# Klhl36 – Kelch-like protein 36 in Rattus norvegicus

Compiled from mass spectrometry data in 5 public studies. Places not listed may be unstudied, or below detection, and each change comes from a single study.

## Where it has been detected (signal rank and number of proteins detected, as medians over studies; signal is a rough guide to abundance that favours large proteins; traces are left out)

testis  rank 1800 of 2900 (3 studies, 1600 to 1900)
NR8383 cells  rank 3300 of 6000 (1 study)
neurointermediate lobe of pituitary  rank 5300 of 7800 (1 study)

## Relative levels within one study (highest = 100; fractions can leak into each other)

testis 100